Title: Arabidopsis thaliana Nucleosome assembly protein 1;2 (NAP1;2)

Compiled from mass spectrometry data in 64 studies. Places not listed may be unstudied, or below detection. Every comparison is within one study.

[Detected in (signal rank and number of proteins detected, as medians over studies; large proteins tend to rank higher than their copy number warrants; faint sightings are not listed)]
* mature pollen	rank 300 of 3700 (1 study)
* cell suspension culture	rank 360 of 4800 (1 study)
* leaf trichomes	rank 210 of 940 (1 study)
* embryo	rank 350 of 1900 (1 study)
* leaf epidermis	rank 620 of 3700 (1 study)
* cultured cells	rank 690 of 3500 (3 studies, 420 to 1700)
* leaf epidermis (Arabidopsis thaliana with Fusarium graminearum)	rank 720 of 3600 (1 study)
* seedling	rank 810 of 4000 (17 studies, middle half 560 to 870)
* leaf	rank 700 of 2600 (13 studies, middle half 600 to 990)
* whole plant	rank 1000 of 4600 (3 studies, 570 to 1900)
* seedling (Arabidopsis thaliana with Actinacidiphila cocklensis)	rank 870 of 2400 (1 study)
* seedling (Arabidopsis thaliana with Actinacidiphila bryophytorum)	rank 1000 of 2400 (1 study)
* root	rank 1700 of 5700 (6 studies, 540 to 3000)
* shoot	rank 1700 of 4400 (5 studies, 1200 to 2600)
* rosette	rank 1600 of 3100 (4 studies, 250 to 1600)
* dry seed	rank 1900 of 2800 (1 study)

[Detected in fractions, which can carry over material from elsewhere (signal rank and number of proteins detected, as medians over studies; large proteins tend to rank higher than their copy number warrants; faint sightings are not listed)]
* cell suspension culture, soluble fraction	rank 120 of 6000 (1 study)
* leaf, cell wall	rank 170 of 2300 (1 study)
* leaf, thylakoid membranes	rank 240 of 2000 (1 study)
* leaf, membranes	rank 250 of 2000 (2 studies, 120 to 390)
* inflorescence, nuclei-enriched extract	rank 380 of 3200 (1 study)
* hypocotyl, membranes	rank 220 of 910 (1 study)
* leaf nuclei, nuclear extract	rank 380 of 1600 (1 study)
* root, plasma membrane	rank 1300 of 4800 (1 study)
* seed, monosomes	rank 1700 of 6300 (1 study)

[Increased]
* rosette leaves of Arabidopsis thaliana Col-0 plants; combined high light and chilling stress (72 h) vs control conditions, in Col-0: quantified only in Col-0 stress (n=3)
* rosette leaves of hydroponically grown Arabidopsis thaliana Col-0 plants; iron deficiency vs control: 2.4x (n=4)
* rosette leaves of hydroponically grown Arabidopsis thaliana Col-0 plants; simultaneous copper and iron deficiency vs control: 2.6x (n=4)
* leaves of 28-day-old Arabidopsis thaliana plants; pNHP1 line vs wild type: 1.6x (n=3)
* seeds of Arabidopsis thaliana accession Cvi-0; imbibed (48 h) vs after-ripened seeds, monosomal fraction: 6x (n=3)
* whole seedlings of Arabidopsis thaliana Col-0 grown 3 days in the dark; 24 h white light vs 0 h (etiolated): 1.6x (n=3)
* whole seedlings of Arabidopsis thaliana Col-0 grown 3 days in the dark; 72 h white light vs 0 h (etiolated): 2.2x (n=3)
* whole seedlings of Arabidopsis thaliana Col-0 grown 3 days in the dark; 96 h white light vs 0 h (etiolated): 2.3x (n=3)

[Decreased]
* seedlings of Arabidopsis thaliana Col-0; 150 mM NaCl for 2 days vs untreated, in Col-0: 1.6x (n=3)
* shoots of 15-day-old Arabidopsis thaliana seedlings; ctu2 mutant vs wild type: 1.5x (n=6)
* Arabidopsis thaliana Col-0 plants; carbon starvation vs control with carbon: 5.4x (n=4)
* Arabidopsis thaliana plants; carbon starvation vs control with carbon, in atg5 knockout: 3.4x (n=4)
* Arabidopsis thaliana plants; carbon starvation vs control with carbon, in atg7 knockout: 2.6x (n=4)
* Arabidopsis thaliana plants; carbon starvation vs control with carbon, in atg8 nine-gene mutant: 3.1x (n=4)

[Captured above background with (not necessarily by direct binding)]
* anti-GFP pull-downs from leaves of adult Arabidopsis thaliana plants inoculated with Pseudomonas syringae pv. tomato DC3000 hrcC-; YFP-RH3 pull-down vs untransformed control, Pst DC3000 hrcC- inoculated: quantified only in RH3 hrcC- (n=3)
* transgenic Arabidopsis thaliana seedlings expressing TurboID fusions, grown 16 days on 14N or 15N medium; BIN2-YFP-TurboID vs YFP-YFP-TurboID proximity labeling: 9.6x (n=2)